PA3559 UDP-glucose 6-dehydrogenase, Pseudomonas aeruginosa

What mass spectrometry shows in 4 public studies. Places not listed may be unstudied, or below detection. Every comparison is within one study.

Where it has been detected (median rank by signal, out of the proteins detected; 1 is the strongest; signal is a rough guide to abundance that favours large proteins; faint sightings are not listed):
cultured cells (Pseudomonas aeruginosa with Pseudomonas phage WCHPA-P1) [no. 660 of 3400 (1 study)]
cultured cells [no. 1500 of 3000 (2 studies, 660 to 2300)]

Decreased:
60 min vs 0 min after spectinomycin, in wild type, in Pseudomonas aeruginosa PAO1 cells grown in LB: 1.5-fold (n=3)